Macaca fascicularis PPP3R1 (Protein phosphatase 3 regulatory subunit B, alpha)

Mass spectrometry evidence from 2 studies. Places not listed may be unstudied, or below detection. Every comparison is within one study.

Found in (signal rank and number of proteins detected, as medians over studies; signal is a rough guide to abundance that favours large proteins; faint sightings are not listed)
cerebral cortex  rank 500 of 5300 (1 study)
spinal cord  rank 1000 of 5200 (1 study)

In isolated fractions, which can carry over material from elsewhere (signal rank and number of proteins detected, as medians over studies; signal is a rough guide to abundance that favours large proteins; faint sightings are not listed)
cerebral cortex, synaptosomes  rank 270 of 7900 (1 study)